**Tc00.1047053510353.10, Major vault protein, Trypanosoma cruzi**

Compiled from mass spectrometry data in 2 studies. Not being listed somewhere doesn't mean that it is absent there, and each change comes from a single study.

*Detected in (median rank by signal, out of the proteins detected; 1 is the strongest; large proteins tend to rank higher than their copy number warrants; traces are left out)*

epimastigotes; #600 of 7500 (1 study)
trypomastigotes; #960 of 3400 (1 study)
amastigotes; #1300 of 4700 (1 study)
cultured cells; #930 of 1900 (1 study)

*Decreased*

Trypanosoma cruzi CL Brener parasites | amastigote vs epimastigote stage | 2.8× (n=8)